Title: LIM domain transcription factor LMO4 (LMO4), Homo sapiens [P61968]

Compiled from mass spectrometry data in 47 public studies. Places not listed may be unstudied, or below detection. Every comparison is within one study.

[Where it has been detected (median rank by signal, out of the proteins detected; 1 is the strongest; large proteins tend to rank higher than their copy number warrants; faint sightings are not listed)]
- cancer cell lines; no. 2700 of 7300 (1 study)
- embryonic stem cells; no. 3100 of 8400 (2 studies, 2000 to 4200)
- MD55A3 cells; no. 3500 of 7700 (1 study)
- embryoid bodies; no. 3500 of 7200 (1 study)
- germinal vesicle oocytes; no. 3700 of 6000 (1 study)
- Jurkat cells; no. 4300 of 7500 (1 study)
- induced pluripotent stem cells; no. 4500 of 7900 (5 studies, 2500 to 4900)
- A2780 cells; no. 4400 of 7600 (2 studies, 3800 to 5100)
- OPM-2 cells; no. 4900 of 8100 (1 study)
- HEK293T cells; no. 5200 of 8100 (3 studies, 4400 to 5700)
- LP-1 cells; no. 5400 of 8100 (1 study)
- HEK293 cells; no. 5300 of 7700 (2 studies, 5200 to 5400)
- trophectoderm-like cells; no. 5800 of 8600 (1 study)
- PSN1 cells; no. 6000 of 8900 (1 study)
- Merkel cell carcinoma xenograft tumor (Homo sapiens with Mus musculus); no. 6600 of 11000 (1 study)

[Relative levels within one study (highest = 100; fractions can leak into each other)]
- HCC1187 cells 100, HCC1569 cells 70, BT-549 cells 55, HCC70 cells 48, down to HCC1937 cells 15
- CAL-51 cells 100, MDA-MB-157 cells 81, T47D cells 55, HCC1419 cells 42, down to BT-20 cells 25
- embryoid bodies 100, induced pluripotent stem cells 84, foreskin fibroblasts 35
- Kasumi-9 cells 100, LC4-1 cells 91, 697 cells 78, RCH-ACV cells 72, down to P12-ICHIKAWA cells 9

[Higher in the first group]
- primary B cells isolated from human peripheral blood and cultured; EBV infection (7 days) vs uninfected: 2× (n=3)
- primary B cells isolated from human peripheral blood and cultured; EBV infection (14 days) vs uninfected: 2.1× (n=3)
- human HFFF-TERT fibroblasts; MG132 (from 2 h after infection) vs no MG132, in vaccinia virus infection at 12 h: 2× (n=3)
- human IMR90 lung fibroblasts; 8 uM Bortezomib (4 h) vs untreated, proliferative cells: 1.8× (n=4)
- human IMR90 lung fibroblasts; 8 uM Bortezomib (4 h) vs untreated, senescent cells: 1.8× (n=4)
- human induced pluripotent stem cells 201B7 vs human dermal fibroblasts HDF1388 in culture; iPSC 201B7 vs parental dermal fibroblasts: quantified only in iPSC (n=3)
- human MCF7 breast cancer cells; tamoxifen-resistant (TAMR) cells with 4-hydroxytamoxifen vs parental cells in normal medium: 2.3× (n=3)
- human NCI-H510 small cell lung cancer cells with doxycycline-inducible ONECUT2; ONECUT2 induction with doxycycline vs uninduced: 5.2× (n=4)

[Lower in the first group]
- human A375 melanoma cells; riboflavin-deficient vs 1 µM riboflavin medium, 144 h: 1.9× (n=5)
- human BT474 breast cancer cells; 20 µM E2 vs untreated: 1.7× (n=4)
- human Calu-3 lung adenocarcinoma cells; alpha variant SARS-CoV-2 (7 days) vs not infected: 1.4× (n=3)
- human HFFF-TERT fibroblasts; vaccinia virus 12 h vs 18 h mock: 1.6× (n=3)
- human HFFF-TERT fibroblasts; vaccinia virus 18 h vs 18 h mock: 1.6× (n=3)
- human Huh7 hepatoma cells; 10 mM FAC vs untreated: 1.5× (n=4)
- proliferative early-passage human IMR90 lung fibroblasts; Inflachromene (5 days) vs untreated: 2.2× (n=3)
- proliferative early-passage human IMR90 lung fibroblasts; DMAG-17 (3 days) vs untreated: 2.2× (n=3)
- proliferative early-passage human IMR90 lung fibroblasts; serum starvation (0.01% FBS, 1 day) vs complete medium: 1.9× (n=3)
- proliferative early-passage human IMR90 lung fibroblasts; hydrogen peroxide (2 h, lysed 24 h later) vs untreated: 1.6× (n=3)
- human IMR90 lung fibroblasts; replicative senescence vs proliferative: 1.7× (n=4)
- human IMR90 lung fibroblasts; replicative senescence vs proliferative, both treated with 8 uM Bortezomib for 4 h: 1.7× (n=4)
- induced hepatocytes differentiated from human iPSCs in culture vs human induced pluripotent stem cells; induced hepatocytes vs iPSCs, both control: quantified only in iPSC control (n=5)
- H9 human embryonic stem cells differentiating into induced neurons by NGN2 induction; day 1 vs day 0 of neuronal differentiation: 1.7× (n=2)
- H9 human embryonic stem cells differentiating into induced neurons by NGN2 induction; day 2 vs day 0 of neuronal differentiation: 1.9× (n=2)
- H9 human embryonic stem cells differentiating into induced neurons by NGN2 induction; day 4 vs day 0 of neuronal differentiation: 1.5× (n=2)
- H9 human embryonic stem cells differentiating into induced neurons by NGN2 induction; day 6 vs day 0 of neuronal differentiation: 1.6× (n=2); this study has 3 more such comparisons
- human iPSC-derived cells carrying doxycycline-inducible NGN2, cultured feeder-free; day 14 of neuronal induction vs undifferentiated iPSCs: 1.6× (n=3)
- human KOLF2.1J iPSCs differentiated into neurons in culture; day 7 of neuronal differentiation vs undifferentiated iPSCs: 5.4× (n=5)
- human KOLF2.1J iPSCs differentiated into neurons in culture; day 10 of neuronal differentiation vs undifferentiated iPSCs: 3.8× (n=5)
- human KOLF2.1J iPSCs differentiated into neurons in culture; day 14 of neuronal differentiation vs undifferentiated iPSCs: 4.3× (n=5)
- human KOLF2.1J iPSCs differentiated into neurons in culture; day 21 of neuronal differentiation vs undifferentiated iPSCs: 4.8× (n=5)
- human KOLF2.1J iPSCs differentiated into neurons in culture; day 28 of neuronal differentiation vs undifferentiated iPSCs: 5.3× (n=5)
- human NGN3-inducible iPSC-derived neurons (NGN3m line) differentiated in culture; day 1 vs day 0 of doxycycline-induced NGN3 differentiation: quantified only in Day 0 (n=3)
- human NGN3-inducible iPSC-derived neurons (NGN3m line) differentiated in culture; day 3 vs day 0 of doxycycline-induced NGN3 differentiation: 1.8× (n=3)
- human NGN3-inducible iPSC-derived neurons (NGN3m line) differentiated in culture; day 5 vs day 0 of doxycycline-induced NGN3 differentiation: quantified only in Day 0 (n=3)
- human Ff-I01 iPSCs differentiated into hepatocyte-like cells in 2D culture; day 4 of differentiation vs day 0 iPSCs: 3.6× (n=2)
- human Ff-I01 iPSCs differentiated into hepatocyte-like cells in 2D culture; day 7 of differentiation vs day 0 iPSCs: 2× (n=3)
- human Ff-I01 iPSCs differentiated into hepatocyte-like cells in 2D culture; day 11 of differentiation vs day 0 iPSCs: 1.7× (n=3)
- human Ff-I01 iPSCs differentiated into hepatocyte-like cells in 2D culture; day 13 of differentiation vs day 0 iPSCs: 2.8× (n=3); this study has 2 more such comparisons
- human LNCaP cells; compound T (48 h) vs DMSO: 5.1× (n=3)
- human MDA-MB-231 breast cancer cells; palbociclib (7 days) vs DMSO, in serum-containing medium: 1.5× (n=2)
- human MDA-MB-231 breast cancer cells; palbociclib (7 days) vs DMSO, serum-free medium for the last 24 h: 1.5× (n=3)
- human MM.1S multiple myeloma cells; E14 (1 µM, 18 h) vs DMSO: 3.2× (n=4)
- pancreatic cells differentiated in vitro from human embryonic stem cell line HUES8; day 59 duct-like organoids vs day 13 pancreatic progenitors: 1.4× (n=3)
- human PC3 cells; compound T (48 h) vs DMSO: 2.5× (n=3)
- human ReNcell neural stem cells differentiated into neurons; day 18 vs day 0 of neuronal induction, 2D culture: 1.9× (n=2)
- human SH-SY5Y neuroblastoma cells; differentiation for 10 days vs undifferentiated, wild type: 2.8× (n=3)
- human SW1222 colorectal cancer cells; hypoxia vs normoxia, both at pH 6.4: 2× (n=3)
- human SW1222 colorectal cancer cells; acidic pH 6.4 vs pH 7.4, both in hypoxia: 2.2× (n=3)
- PMA-differentiated human THP-1 macrophages; MVA infection (4 h) vs mock-infected (4 h): 1.6× (n=2)
- PMA-differentiated human THP-1 macrophages; MVA infection (12 h) vs mock-infected (12 h): 2.1× (n=2)
- PMA-differentiated human THP-1 macrophages; MVA infection with cytosine arabinoside (12 h) vs mock-infected (12 h): 1.8× (n=2)
- human U251 glioblastoma cells under continuous temozolomide treatment; temozolomide for 3 days vs untreated: 2.6× (n=5)
- human U251 glioblastoma cells under continuous temozolomide treatment; temozolomide for 6 days vs untreated: 2.8× (n=5)
- human U251 glioblastoma cells under continuous temozolomide treatment; temozolomide for 13 days vs untreated: 1.5× (n=5)
- human U251 glioblastoma cells under continuous temozolomide treatment; temozolomide for 21 days vs untreated: 1.7× (n=5)

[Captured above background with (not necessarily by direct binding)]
- APEX proximity-labelling streptavidin pull-downs from human HEK293 cells expressing mu-opioid receptor; EYA4-APEX vs cytosolic APEX: 6× (n=3)